# Os08g0504500 (Os08g0504500 protein) in Oryza sativa

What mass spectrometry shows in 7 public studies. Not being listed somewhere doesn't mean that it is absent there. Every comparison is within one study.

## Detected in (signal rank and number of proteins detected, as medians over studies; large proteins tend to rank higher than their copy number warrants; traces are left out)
- leaf (Oryza sativa with Schizotetranychus oryzae) [no. 230 of 510 (1 study)]
- shoot [no. 670 of 4300 (1 study)]
- shoot (Oryza sativa with Rhizoctonia solani) [no. 700 of 4300 (1 study)]
- seedling [no. 820 of 4200 (1 study)]
- leaf [no. 1400 of 6200 (5 studies, 170 to 3300)]